Proteome of T-cell immunological synaptosomes from mouse CD8+ T-cell blasts [1-275 of 3305]

Activated mouse CD8+ T-cell blasts were stimulated for three hours with Sepharose beads coated with anti-CD3/CD28 antibodies. This triggers the release of membrane vesicles from the immune synapse, called T-cell immunological synaptosomes, which were recovered by differential centrifugation and ultracentrifugation.

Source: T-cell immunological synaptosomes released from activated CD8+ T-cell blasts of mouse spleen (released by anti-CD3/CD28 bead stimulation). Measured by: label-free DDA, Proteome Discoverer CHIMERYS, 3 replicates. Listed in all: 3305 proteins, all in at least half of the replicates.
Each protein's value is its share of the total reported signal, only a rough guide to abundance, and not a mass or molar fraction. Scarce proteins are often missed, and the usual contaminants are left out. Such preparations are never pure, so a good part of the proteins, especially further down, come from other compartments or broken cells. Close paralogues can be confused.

| rank | gene | accession | protein name | abundance (ppm) | usual location |
| --- | --- | --- | --- | --- | --- |
| 1 | Actb | P60710 | Actin, cytoplasmic 1 | 190000 | cytoplasm and cytoskeleton |
| 2 | Flna | Q8BTM8 | Filamin-A | 67000 | cytoplasm and cell cortex |
| 3 | Msn | P26041 | Moesin | 39000 | cell membrane and cytoplasm |
| 4 | Ptprc | P06800 | Receptor-type tyrosine-protein phosphatase C | 23000 | cell membrane and membrane raft |
| 5 | Cfl1 | P18760 | Cofilin-1 | 16000 | nucleus and cytoplasm |
| 6 | Coro1a | O89053 | Coronin-1A | 13000 | cytoplasm and cytoskeleton |
| 7 | Ezr | P26040 | Ezrin | 13000 | apical cell membrane and cell projection |
| 8 | Itgal | P24063 | Integrin alpha-L | 12000 | cell membrane |
| 9 | Atp1a1 | Q8VDN2 | Sodium/potassium-transporting ATPase subunit alpha-1 | 11000 | cell membrane and basolateral cell membrane |
| 10 | Eef1a1 | P10126 | Elongation factor 1-alpha 1 | 9100 | cytoplasm and nucleus |
| 11 | Itgb2 | P11835 | Integrin beta-2 | 8800 | cell membrane and membrane raft |
| 12 | Slc3a2 | P10852 | Amino acid transporter heavy chain SLC3A2 | 8300 | apical cell membrane and cell membrane |
| 13 | H2-K1 | P01901 | H-2 class I histocompatibility antigen, K-B alpha chain | 8200 | membrane |
| 14 | Anxa6 | P14824 | Annexin A6 | 8000 | cytoplasm and melanosome |
| 15 | Tfrc | Q62351 | Transferrin receptor protein 1 | 7400 | cell membrane and melanosome |
| 16 | Thy1 | P01831 | Thy-1 membrane glycoprotein | 6900 | cell membrane |
| 17 | Gnb2 | P62880 | Guanine nucleotide-binding protein G(I)/G(S)/G(T) subunit beta-2 | 6500 | cytoplasm and perinuclear region |
| 18 | Aldoa | P05064 | Fructose-bisphosphate aldolase A | 6400 | cytoplasm and myofibril |
| 19 | Spn | P15702 | Leukosialin | 6100 | membrane and cell projection |
| 20 | Clic1 | Q9Z1Q5 | Chloride intracellular channel protein 1 | 6100 | nucleus and cytoplasm |
| 21 | Hspa8 | P63017 | Heat shock cognate 71 kDa protein | 5800 | cytoplasm and melanosome |
| 22 | Gnai2 | P08752 | Guanine nucleotide-binding protein G(i) subunit alpha-2 | 5100 | cytoplasm and cytoskeleton |
| 23 | Hsp90ab1 | P11499 | Heat shock protein HSP 90-beta | 4900 | cytoplasm and melanosome |
| 24 | Lcp1 | Q61233 | Plastin-2 | 4600 | cytoplasm and cytoskeleton |
| 25 | Nherf1 | P70441 | Na(+)/H(+) exchange regulatory cofactor NHE-RF1 | 4600 | cytoplasm and apical cell membrane |
| 26 | Wdr1 | O88342 | WD repeat-containing protein 1 | 4500 | cytoplasm and cytoskeleton |
| 27 | Myo1g | Q5SUA5 | Unconventional myosin-Ig | 4400 | cell membrane and cell projection |
| 28 | Rpl32 | P62911 | Large ribosomal subunit protein eL32 | 4300 | cytoplasm |
| 29 | Ywhae | P62259 | 14-3-3 protein epsilon | 4200 | nucleus and cytoplasm |
| 30 | Gzmb | P04187 | Granzyme B(G,H) | 4200 | secreted and cytolytic granule |
| 31 | Actr3 | Q99JY9 | Actin-related protein 3 | 3900 | cytoplasm and cytoskeleton |
| 32 | Cdc42 | P60766 | Cell division control protein 42 homolog | 3900 | cell membrane and midbody |
| 33 | Adss2 | P46664 | Adenylosuccinate synthetase isozyme 2 | 3800 | cytoplasm and mitochondrion |
| 34 | Eno1 | P17182 | Alpha-enolase | 3700 | cytoplasm and cell membrane |
| 35 | Myh9 | Q8VDD5 | Myosin-9 | 3600 | cytoplasm and cytoskeleton |
| 36 | Sh3gl1 | Q62419 | Endophilin-A2 | 3500 | cytoplasm and early endosome membrane |
| 37 | Slc16a1 | P53986 | Monocarboxylate transporter 1 | 3500 | cell membrane and basolateral cell membrane |
| 38 | Rap1b | Q99JI6 | Ras-related protein Rap-1b | 3500 | cell membrane and cytoplasm |
| 39 | Gapdh | P16858 | Glyceraldehyde-3-phosphate dehydrogenase | 3400 | cytoplasm and cytosol |
| 40 | Rras2 | P62071 | Ras-related protein R-Ras2 | 3300 | cell membrane and Golgi |
| 41 | Emb | P21995 | Embigin | 3200 | cell membrane and synapse |
| 42 | Erap1 | Q9EQH2 | Endoplasmic reticulum aminopeptidase 1 | 3200 | endoplasmic reticulum |
| 43 | H3c1 | P68433 | Histone H3.1 | 3200 | nucleus and chromosome |
| 44 | Actn4 | P57780 | Alpha-actinin-4 | 3200 | nucleus and cytoplasm |
| 45 | Stxbp2 | Q64324 | Syntaxin-binding protein 2 | 3100 |  |
| 46 | Eef2 | P58252 | Elongation factor 2 | 3100 | cytoplasm and nucleus |
| 47 | Ywhaz | P63101 | 14-3-3 protein zeta/delta | 3100 | cytoplasm and melanosome |
| 48 | Pkm | P52480 | Pyruvate kinase PKM | 3000 | cytoplasm and nucleus |
| 49 | Clic4 | Q9QYB1 | Chloride intracellular channel protein 4 | 2900 | cytoplasm and cytoskeleton |
| 50 | Tln1 | P26039 | Talin-1 | 2900 | cell projection and ruffle membrane |
| 51 | Glipr2 | Q9CYL5 | Golgi-associated plant pathogenesis-related protein 1 | 2800 | Golgi |
| 52 | Rdx | P26043 | Radixin | 2700 | cell membrane and cytoplasm |
| 53 | Pgk1 | P09411 | Phosphoglycerate kinase 1 | 2600 | cytoplasm and cytosol |
| 54 | Pdcd6ip | Q9WU78 | Programmed cell death 6-interacting protein | 2600 | cytoplasm and cytosol |
| 55 | Cd2 | P08920 | T-cell surface antigen CD2 | 2600 | cell membrane |
| 56 | Isoc1 | Q91V64 | Isochorismatase domain-containing protein 1 | 2500 |  |
| 57 | H2-D1 | P01899 | H-2 class I histocompatibility antigen, D-B alpha chain | 2400 | membrane |
| 58 | Iqgap1 | Q9JKF1 | Ras GTPase-activating-like protein IQGAP1 | 2400 | cell membrane and nucleus |
| 59 | Slc7a5 | Q9Z127 | Large neutral amino acids transporter small subunit 1 | 2400 | apical cell membrane and cell membrane |
| 60 | Cd8a | P01731 | T-cell surface glycoprotein CD8 alpha chain | 2300 | cell membrane |
| 61 | Pfn1 | P62962 | Profilin-1 | 2300 | cytoplasm and cytoskeleton |
| 62 | Cd48 | P18181 | CD48 antigen | 2300 | cell membrane and membrane raft |
| 63 | Rac2 | Q05144 | Ras-related C3 botulinum toxin substrate 2 | 2300 | cytoplasm and membrane |
| 64 | Arpc1b | Q9WV32 | Actin-related protein 2/3 complex subunit 1B | 2300 | cytoplasm and cytoskeleton |
| 65 | Dbnl | Q62418 | Drebrin-like protein | 2200 | cytoplasm and cytoskeleton |
| 66 | Slc44a2 | Q8BY89 | Choline transporter-like protein 2 | 2200 | cell membrane and mitochondrion |
| 67 | Chmp1b1 | Q99LU0 | Charged multivesicular body protein 1B1 | 2200 | cytoplasm and cytosol |
| 68 | Arpc2 | Q9CVB6 | Actin-related protein 2/3 complex subunit 2 | 2200 | cytoplasm and cytoskeleton |
| 69 | Cab39 | Q06138 | Calcium-binding protein 39 | 2200 | cytoplasm |
| 70 | Fyn | P39688 | Tyrosine-protein kinase Fyn | 2200 | cytoplasm and nucleus |
| 71 | Gna13 | P27601 | Guanine nucleotide-binding protein subunit alpha-13 | 2200 | membrane and melanosome |
| 72 | Cd8b | P10300 | T-cell surface glycoprotein CD8 beta chain | 2100 | membrane |
| 73 | Rps7 | P62082 | Small ribosomal subunit protein eS7 | 2100 | cytoplasm and cytoskeleton |
| 74 | Capzb | P47757 | F-actin-capping protein subunit beta | 2000 | cytoplasm and cytoskeleton |
| 75 | Rhog | P84096 | Rho-related GTP-binding protein RhoG | 2000 | cell membrane |
| 76 | Rps2 | P25444 | Small ribosomal subunit protein uS5 | 1900 | cytoplasm and nucleus |
| 77 | Dpp4 | P28843 | Dipeptidyl peptidase 4 | 1900 | secreted and cell membrane |
| 78 | Cotl1 | Q9CQI6 | Coactosin-like protein | 1900 | cytoplasm and cytoskeleton |
| 79 | Rab10 | P61027 | Ras-related protein Rab-10 | 1800 | cytoplasmic vesicle membrane and Golgi |
| 80 | Cd53 | Q61451 | Leukocyte surface antigen CD53 | 1800 | cell membrane and cell junction |
| 81 | Hist1h2af | Q8CGP5 | Histone H2A type 1-F | 1800 | nucleus and chromosome |
| 82 | Anxa2 | P07356 | Annexin A2 | 1800 | secreted and extracellular space |
| 83 | Arpc3 | Q9JM76 | Actin-related protein 2/3 complex subunit 3 | 1700 | cytoplasm and cytoskeleton |
| 84 | Ldha | P06151 | L-lactate dehydrogenase A chain | 1700 | cytoplasm |
| 85 | Cltc | Q68FD5 | Clathrin heavy chain 1 | 1700 | cytoplasmic vesicle membrane and membrane |
| 86 | Bsg | P18572 | Basigin | 1700 | cell membrane and photoreceptor inner segment |
| 87 | Slc16a3 | P57787 | Monocarboxylate transporter 4 | 1700 | cell membrane and basolateral cell membrane |
| 88 | Thoc1 | Q8R3N6 | THO complex subunit 1 | 1600 | nucleus and nucleoplasm |
| 89 | Prdx2 | Q61171 | Peroxiredoxin-2 | 1600 | cytoplasm |
| 90 | Vim | P20152 | Vimentin | 1600 | cytoplasm and cytoskeleton |
| 91 | Cyfip2 | Q5SQX6 | Cytoplasmic FMR1-interacting protein 2 | 1600 | cytoplasm and nucleus |
| 92 | Rpl8 | P62918 | Large ribosomal subunit protein uL2 | 1600 | cytoplasm |
| 93 | Cnp | P16330 | 2',3'-cyclic-nucleotide 3'-phosphodiesterase | 1500 | membrane and melanosome |
| 94 | Fasn | P19096 | Fatty acid synthase | 1500 | cytoplasm and melanosome |
| 95 | Prpf4 | Q9DAW6 | U4/U6 small nuclear ribonucleoprotein Prp4 | 1500 | nucleus |
| 96 | Fmnl1 | Q9JL26 | Formin-like protein 1 | 1500 | cytoplasm and cell membrane |
| 97 | Hcls1 | P49710 | Hematopoietic lineage cell-specific protein | 1500 | mitochondrion |
| 98 | Cr1l | Q64735 | Complement component receptor 1-like protein | 1500 | membrane |
| 99 | Rab8a | P55258 | Ras-related protein Rab-8A | 1500 | cell membrane and Golgi |
| 100 | Nckap1l | Q8K1X4 | Nck-associated protein 1-like | 1400 | membrane and cytoplasm |
| 101 | Ly9 | Q01965 | T-lymphocyte surface antigen Ly-9 | 1400 | membrane and cell membrane |
| 102 | Tubb5 | P99024 | Tubulin beta-5 chain | 1400 | cytoplasm and cytoskeleton |
| 103 | Tagln2 | Q9WVA4 | Transgelin-2 | 1400 |  |
| 104 | Cap1 | P40124 | Adenylyl cyclase-associated protein 1 | 1400 | cell membrane |
| 105 | Sit1 | Q8C503 | Signaling threshold-regulating transmembrane adapter 1 | 1400 | cell membrane |
| 106 | Lck | P06240 | Proto-oncogene tyrosine-protein kinase LCK | 1400 | cell membrane and cytoplasm |
| 107 | Cd82 | P40237 | CD82 antigen | 1400 | cell membrane and cytoplasmic vesicle |
| 108 | Rasal3 | Q8C2K5 | RAS protein activator like-3 | 1300 | cytoplasm and cell cortex |
| 109 | Sbf1 | Q6ZPE2 | Myotubularin-related protein 5 | 1300 | cytoplasm and perinuclear region |
| 110 | Fermt3 | Q8K1B8 | Fermitin family homolog 3 | 1300 | cell projection and podosome |
| 111 | Rab35 | Q6PHN9 | Ras-related protein Rab-35 | 1300 | cell membrane and membrane |
| 112 | Rps9 | Q6ZWN5 | Small ribosomal subunit protein uS4 | 1300 | cytoplasm and nucleus |
| 113 | Coro1c | Q9WUM4 | Coronin-1C | 1300 | cell membrane and cell projection |
| 114 | Rac1 | P63001 | Ras-related C3 botulinum toxin substrate 1 | 1200 | cell membrane and melanosome |
| 115 | Arpc5 | Q9CPW4 | Actin-related protein 2/3 complex subunit 5 | 1200 | cytoplasm and cytoskeleton |
| 116 | Eef1g | Q9D8N0 | Elongation factor 1-gamma | 1200 |  |
| 117 | Dock10 | Q8BZN6 | Dedicator of cytokinesis protein 10 | 1200 | nucleus and cytoplasm |
| 118 | Tpi1 | P17751 | Triosephosphate isomerase | 1200 | cytoplasm |
| 119 | Rpl7 | P14148 | Large ribosomal subunit protein uL30 | 1200 | cytoplasm |
| 120 | Tpm3 | P21107 | Tropomyosin alpha-3 chain | 1200 | cytoplasm and cytoskeleton |
| 121 | Mdh1 | P14152 | Malate dehydrogenase, cytoplasmic | 1200 | cytoplasm and cytosol |
| 122 | Rbmxl1 | Q91VM5 | RNA binding motif protein, X-linked-like-1 | 1200 | nucleus |
| 123 | Vars1 | Q9Z1Q9 | Valine--tRNA ligase | 1200 |  |
| 124 | Atp1b3 | P97370 | Sodium/potassium-transporting ATPase subunit beta-3 | 1100 | apical cell membrane and basolateral cell membrane |
| 125 | Stk10 | O55098 | Serine/threonine-protein kinase 10 | 1100 | cell membrane |
| 126 | Sf1 | Q64213 | Splicing factor 1 | 1100 | nucleus |
| 127 | Niban1 | Q3UW53 | Protein Niban 1 | 1100 | cytoplasm and membrane |
| 128 | P01851 | P01851 | T-cell receptor beta-2 chain C region | 1100 | membrane |
| 129 | Rpl3 | P27659 | Large ribosomal subunit protein uL3 | 1100 | nucleus and nucleolus |
| 130 | Rhoa | Q9QUI0 | Transforming protein RhoA | 1100 | cell membrane and cytoplasm |
| 131 | Itgb1 | P09055 | Integrin beta-1 | 1000 | cell membrane and cell projection |
| 132 | Cd3d | P04235 | T-cell surface glycoprotein CD3 delta chain | 1000 | membrane |
| 133 | Arhgdib | Q61599 | Rho GDP-dissociation inhibitor 2 | 1000 | cytoplasm and cytosol |
| 134 | Ppia | P17742 | Peptidyl-prolyl cis-trans isomerase A | 1000 | cytoplasm and secreted |
| 135 | Slc38a1 | Q8K2P7 | Sodium-coupled neutral amino acid symporter 1 | 1000 | cell membrane |
| 136 | Hsp90aa1 | P07901 | Heat shock protein HSP 90-alpha | 1000 | nucleus and cytoplasm |
| 137 | Arpc4 | P59999 | Actin-related protein 2/3 complex subunit 4 | 1000 | cytoplasm and cytoskeleton |
| 138 | Tuba1c | P68373 | Tubulin alpha-1C chain | 970 | cytoplasm and cytoskeleton |
| 139 | H4c1 | P62806 | Histone H4 | 970 | nucleus and chromosome |
| 140 | Rpl13a | P19253 | Large ribosomal subunit protein uL13 | 960 | cytoplasm |
| 141 | Il2ra | P01590 | Interleukin-2 receptor subunit alpha | 950 | membrane |
| 142 | Plp2 | Q9R1Q7 | Proteolipid protein 2 | 940 | membrane |
| 143 | Rpl7a | P12970 | Large ribosomal subunit protein eL8 | 930 | cytoplasm |
| 144 | Cd247 | P24161 | T-cell surface glycoprotein CD3 zeta chain | 930 | cell membrane |
| 145 | Dock2 | Q8C3J5 | Dedicator of cytokinesis protein 2 | 920 | endomembrane system and cytoplasm |
| 146 | Rps4x | P62702 | Small ribosomal subunit protein eS4 | 920 | cytoplasm and nucleus |
| 147 | Gnai3 | Q9DC51 | Guanine nucleotide-binding protein G(i) subunit alpha-3 | 910 | cytoplasm and cell membrane |
| 148 | Atp2b1 | G5E829 | Plasma membrane calcium-transporting ATPase 1 | 900 | cell membrane and basolateral cell membrane |
| 149 | Nme2 | Q01768 | Nucleoside diphosphate kinase B | 890 | cytoplasm and cell projection |
| 150 | Pdia3 | P27773 | Protein disulfide-isomerase A3 | 890 | endoplasmic reticulum and melanosome |
| 151 | Tmem185b | Q8R3R5 | Transmembrane protein 185B | 890 | membrane |
| 152 | Ptprcap | Q64697 | Protein tyrosine phosphatase receptor type C-associated protein | 880 | membrane |
| 153 | Dock8 | Q8C147 | Dedicator of cytokinesis protein 8 | 880 | cytoplasm and cell membrane |
| 154 | Mapk14 | P47811 | Mitogen-activated protein kinase 14 | 880 | cytoplasm and nucleus |
| 155 | Rab11b | P46638 | Ras-related protein Rab-11B | 880 | recycling endosome membrane and cytoplasmic vesicle |
| 156 | Hsp90b1 | P08113 | Endoplasmin | 880 | endoplasmic reticulum and sarcoplasmic reticulum lumen |
| 157 | Rps27a | P62983 | Ubiquitin-ribosomal protein eS31 fusion protein | 880 | cytoplasm and nucleus |
| 158 | Eif4a1 | P60843 | Eukaryotic initiation factor 4A-I | 870 | cytoplasm and perinuclear region |
| 159 | Actr2 | P61161 | Actin-related protein 2 | 870 | cytoplasm and cytoskeleton |
| 160 | Gpi | P06745 | Glucose-6-phosphate isomerase | 860 | cytoplasm and secreted |
| 161 | Satb1 | Q60611 | DNA-binding protein SATB1 | 860 | nucleus and pml body |
| 162 | Ehd1 | Q9WVK4 | EH domain-containing protein 1 | 860 | recycling endosome membrane and early endosome membrane |
| 163 | Elmo1 | Q8BPU7 | Engulfment and cell motility protein 1 | 830 | cytoplasm and cell membrane |
| 164 | Gnas | Q6R0H7 | Guanine nucleotide-binding protein G(s) subunit alpha isoforms XLas | 830 | cell membrane and apical cell membrane |
| 165 | Ran | P62827 | GTP-binding nuclear protein Ran | 820 | nucleus and cytoplasm |
| 166 | Uba1 | Q02053 | Ubiquitin-like modifier-activating enzyme 1 | 810 | cytoplasm and mitochondrion |
| 167 | Eif5a | P63242 | Eukaryotic translation initiation factor 5A-1 | 810 | cytoplasm and nucleus |
| 168 | Rpl18 | P35980 | Large ribosomal subunit protein eL18 | 810 | cytoplasm and cytosol |
| 169 | Gpd2 | Q64521 | Glycerol-3-phosphate dehydrogenase, mitochondrial | 810 | mitochondrion |
| 170 | Rab8b | P61028 | Ras-related protein Rab-8B | 800 | cell membrane and cytoplasmic vesicle |
| 171 | Ywhah | P68510 | 14-3-3 protein eta | 800 | cytoplasm |
| 172 | Acsl4 | Q9QUJ7 | Long-chain-fatty-acid--CoA ligase 4 | 800 | mitochondrion and peroxisome |
| 173 | Cd3g | P11942 | T-cell surface glycoprotein CD3 gamma chain | 790 | membrane |
| 174 | Cnn2 | Q08093 | Calponin-2 | 770 |  |
| 175 | Cdca2 | Q14B71 | Cell division cycle-associated protein 2 | 760 | nucleus |
| 176 | Prdx1 | P35700 | Peroxiredoxin-1 | 760 | cytoplasm |
| 177 | Slc29a1 | Q9JIM1 | Equilibrative nucleoside transporter 1 | 760 | basolateral cell membrane and apical cell membrane |
| 178 | Rplp0 | P14869 | Large ribosomal subunit protein uL10 | 740 | nucleus and cytoplasm |
| 179 | Pgam1 | Q9DBJ1 | Phosphoglycerate mutase 1 | 740 |  |
| 180 | Cd5 | P13379 | T-cell surface glycoprotein CD5 | 730 | cell membrane |
| 181 | Sema4d | O09126 | Semaphorin-4D | 720 | cell membrane |
| 182 | Ubash3a | Q3V3E1 | Ubiquitin-associated and SH3 domain-containing protein A | 720 | cytoplasm and nucleus |
| 183 | Tbc1d10c | Q8C9V1 | Carabin | 710 |  |
| 184 | Slc1a5 | P51912 | Neutral amino acid transporter B(0) | 710 | cell membrane and melanosome |
| 185 | Rpl6 | P47911 | Large ribosomal subunit protein eL6 | 710 | cytoplasm and cytosol |
| 186 | Icam1 | P13597 | Intercellular adhesion molecule 1 | 700 | membrane |
| 187 | Phgdh | Q61753 | D-3-phosphoglycerate dehydrogenase | 700 |  |
| 188 | Rps18 | P62270 | Small ribosomal subunit protein uS13 | 690 | cytoplasm |
| 189 | Gdi2 | Q61598 | Rab GDP dissociation inhibitor beta | 680 | cytoplasm and membrane |
| 190 | Abcb1b | P06795 | ATP-dependent translocase ABCB1 | 680 | cell membrane and apical cell membrane |
| 191 | Slc25a5 | P51881 | ADP/ATP translocase 2 | 680 | mitochondrion and membrane |
| 192 | Arf1 | P84078 | ADP-ribosylation factor 1 | 670 | Golgi and synapse |
| 193 | Epb41l2 | O70318 | Band 4.1-like protein 2 | 670 | cytoplasm and cytoskeleton |
| 194 | Fkbp8 | O35465 | Peptidyl-prolyl cis-trans isomerase FKBP8 | 670 | mitochondrion |
| 195 | Sdcbp | O08992 | Syntenin-1 | 670 | cell junction and focal adhesion |
| 196 | Plscr1 | Q9JJ00 | Phospholipid scramblase 1 | 660 | cell membrane and nucleus |
| 197 | Cct3 | P80318 | T-complex protein 1 subunit gamma | 660 | cytoplasm |
| 198 | Cad | B2RQC6 | Multifunctional protein CAD | 650 | cytoplasm and nucleus |
| 199 | Twf2 | Q9Z0P5 | Twinfilin-2 | 650 | cytoplasm and cytoskeleton |
| 200 | Iqgap2 | Q3UQ44 | Ras GTPase-activating-like protein IQGAP2 | 640 |  |
| 201 | Ifitm3 | Q9CQW9 | Interferon-induced transmembrane protein 3 | 640 | cell membrane and late endosome membrane |
| 202 | Itch | Q8C863 | E3 ubiquitin-protein ligase Itchy | 630 | cell membrane and cytoplasm |
| 203 | Cct4 | P80315 | T-complex protein 1 subunit delta | 630 | cytoplasm and melanosome |
| 204 | Pi4ka | E9Q3L2 | Phosphatidylinositol 4-kinase alpha | 610 | cytoplasm and cell membrane |
| 205 | Kpna6 | O35345 | Importin subunit alpha-7 | 610 | cytoplasm |
| 206 | Alcam | Q61490 | CD166 antigen | 610 | cell membrane and cell projection |
| 207 | Tgtp2 | Q3T9E4 | T-cell-specific guanine nucleotide triphosphate-binding protein 2 | 600 | cytoplasm and endoplasmic reticulum |
| 208 | Commd3 | Q63829 | COMM domain-containing protein 3 | 600 | cytoplasm and nucleus |
| 209 | Igf2r | Q07113 | Cation-independent mannose-6-phosphate receptor | 600 | Golgi and endosome membrane |
| 210 | Rasa3 | Q60790 | Ras GTPase-activating protein 3 | 590 |  |
| 211 | Rpl28 | P41105 | Large ribosomal subunit protein eL28 | 590 | cytoplasm |
| 212 | H2bc9 | Q64478 | Histone H2B type 1-H | 590 | nucleus and chromosome |
| 213 | Rpl15 | Q9CZM2 | Large ribosomal subunit protein eL15 | 580 | cytoplasm |
| 214 | Tkt | P40142 | Transketolase | 580 |  |
| 215 | Copb2 | O55029 | Coatomer subunit beta' | 580 | cytoplasm and cytosol |
| 216 | Cd44 | P15379 | CD44 antigen | 570 | cell membrane and cell projection |
| 217 | Rpl18a | P62717 | Large ribosomal subunit protein eL20 | 570 | cytoplasm |
| 218 | Slc6a6 | O35316 | Sodium- and chloride-dependent taurine transporter | 570 | cell membrane |
| 219 | Npm1 | Q61937 | Nucleophosmin | 570 | nucleus and nucleolus |
| 220 | H2-Q8 | P14430 | H-2 class I histocompatibility antigen, Q8 alpha chain | 560 | membrane |
| 221 | Vcp | Q01853 | Transitional endoplasmic reticulum ATPase | 560 | cytoplasm and cytosol |
| 222 | Glg1 | Q61543 | Golgi apparatus protein 1 | 560 | cell membrane and Golgi |
| 223 | Plec | Q9QXS1 | Plectin | 560 | cytoplasm and cytoskeleton |
| 224 | Rps11 | P62281 | Small ribosomal subunit protein uS17 | 560 | cytoplasm and nucleus |
| 225 | Hnrnpu | Q8VEK3 | Heterogeneous nuclear ribonucleoprotein U | 560 | nucleus and chromosome |
| 226 | Lgals1 | P16045 | Galectin-1 | 550 | secreted and extracellular space |
| 227 | Rpl4 | Q9D8E6 | Large ribosomal subunit protein uL4 | 550 | cytoplasm |
| 228 | Cd3e | P22646 | T-cell surface glycoprotein CD3 epsilon chain | 550 | cell membrane |
| 229 | Dip2b | Q3UH60 | Disco-interacting protein 2 homolog B | 540 | cell projection and dendrite |
| 230 | Hspa5 | P20029 | Endoplasmic reticulum chaperone BiP | 540 | endoplasmic reticulum and melanosome |
| 231 | Ppp2r1a | Q76MZ3 | Serine/threonine-protein phosphatase 2A 65 kDa regulatory subunit A alpha isoform | 540 | cytoplasm and nucleus |
| 232 | Cd28 | P31041 | T-cell-specific surface glycoprotein CD28 | 530 | cell membrane |
| 233 | Gsn | P13020 | Gelsolin | 520 | cytoplasm and cytoskeleton |
| 234 | Slc39a8 | Q91W10 | Metal cation symporter ZIP8 | 520 | cell membrane and apical cell membrane |
| 235 | Gimap4 | Q99JY3 | GTPase IMAP family member 4 | 520 | cytoplasm and cytosol |
| 236 | Rpl10 | Q6ZWV3 | Large ribosomal subunit protein uL16 | 520 | cytoplasm |
| 237 | Tnfrsf18 | O35714 | Tumor necrosis factor receptor superfamily member 18 | 510 | cell membrane and secreted |
| 238 | Rps3a | P97351 | Small ribosomal subunit protein eS1 | 510 | cytoplasm and nucleus |
| 239 | Atp11b | Q6DFW5 | Phospholipid-transporting ATPase IF | 500 | recycling endosome membrane and early endosome |
| 240 | Lnpep | Q8C129 | Leucyl-cystinyl aminopeptidase | 500 | cell membrane and endomembrane system |
| 241 | Ppp1ca | P62137 | Serine/threonine-protein phosphatase PP1-alpha catalytic subunit | 500 | cytoplasm and nucleus |
| 242 | Tk1 | P04184 | Thymidine kinase, cytosolic | 500 | cytoplasm |
| 243 | Lmnb1 | P14733 | Lamin-B1 | 500 | nucleus |
| 244 | Rab14 | Q91V41 | Ras-related protein Rab-14 | 500 | recycling endosome and early endosome membrane |
| 245 | Rps3 | P62908 | Small ribosomal subunit protein uS3 | 490 | cytoplasm and nucleus |
| 246 | Ywhag | P61982 | 14-3-3 protein gamma | 490 | cytoplasm and cytosol |
| 247 | F2rl1 | P55086 | Proteinase-activated receptor 2 | 490 | cell membrane |
| 248 | Dst | Q91ZU6 | Dystonin | 480 | cytoplasm and cytoskeleton |
| 249 | Adam10 | O35598 | Disintegrin and metalloproteinase domain-containing protein 10 | 480 | cell membrane and Golgi |
| 250 | Eml4 | Q3UMY5 | Echinoderm microtubule-associated protein-like 4 | 470 | cytoplasm and cytoskeleton |
| 251 | Cd47 | Q61735 | Leukocyte surface antigen CD47 | 470 | cell membrane |
| 252 | Efr3a | Q8BG67 | Protein EFR3 homolog A | 470 | cell membrane and cytoplasm |
| 253 | Vasp | P70460 | Vasodilator-stimulated phosphoprotein | 470 | cytoplasm and cytoskeleton |
| 254 | Gpr183 | Q3U6B2 | G-protein coupled receptor 183 | 460 | cell membrane |
| 255 | Dock11 | A2AF47 | Dedicator of cytokinesis protein 11 | 460 |  |
| 256 | Rasgrp2 | Q9QUG9 | RAS guanyl-releasing protein 2 | 460 | cytoplasm and cytosol |
| 257 | Rab5c | P35278 | Ras-related protein Rab-5C | 450 | cell membrane and early endosome membrane |
| 258 | Stx4 | P70452 | Syntaxin-4 | 450 | cell membrane and cell projection |
| 259 | Chmp4b | Q9D8B3 | Charged multivesicular body protein 4b | 440 | cytoplasm and cytosol |
| 260 | Cct5 | P80316 | T-complex protein 1 subunit epsilon | 440 | cytoplasm and cytoskeleton |
| 261 | Rap2c | Q8BU31 | Ras-related protein Rap-2c | 440 | cytoplasm and recycling endosome membrane |
| 262 | Ncl | P09405 | Nucleolin | 440 | nucleus and nucleolus |
| 263 | Cct2 | P80314 | T-complex protein 1 subunit beta | 430 | cytoplasm |
| 264 | Jak1 | P52332 | Tyrosine-protein kinase JAK1 | 430 | endomembrane system |
| 265 | Prpf8 | Q99PV0 | Pre-mRNA-processing-splicing factor 8 | 430 | nucleus |
| 266 | Gzma | P11032 | Granzyme A | 430 | secreted and cytoplasmic granule |
| 267 | Ywhaq | P68254 | 14-3-3 protein theta | 430 | cytoplasm |
| 268 | Canx | P35564 | Calnexin | 430 | endoplasmic reticulum and mitochondrion |
| 269 | Pa2g4 | P50580 | Proliferation-associated protein 2G4 | 430 | cytoplasm and nucleus |
| 270 | Fyb1 | O35601 | FYN-binding protein 1 | 430 | cytoplasm and nucleus |
| 271 | Nufip1 | Q9QXX8 | FMR1-interacting protein NUFIP1 | 420 | nucleus |
| 272 | Itgb7 | P26011 | Integrin beta-7 | 420 | cell membrane |
| 273 | Cct8 | P42932 | T-complex protein 1 subunit theta | 420 | cytoplasm and cytoskeleton |
| 274 | Anxa11 | P97384 | Annexin A11 | 420 | cytoplasm and melanosome |
| 275 | Capza2 | P47754 | F-actin-capping protein subunit alpha-2 | 410 |  |

The list is led by actin and actin-binding proteins (filamin-A, moesin, ezrin, cofilin-1), together with CD45, the LFA-1 integrin chains, MHC class I, the transferrin receptor and amino-acid transporter SLC3A2. These plasma-membrane proteins are consistent with vesicles derived from the cell surface. Granzyme B, a cytotoxic granule protein, is also present, as is syntaxin-binding protein 2 (Munc18-2), part of the granule release machinery.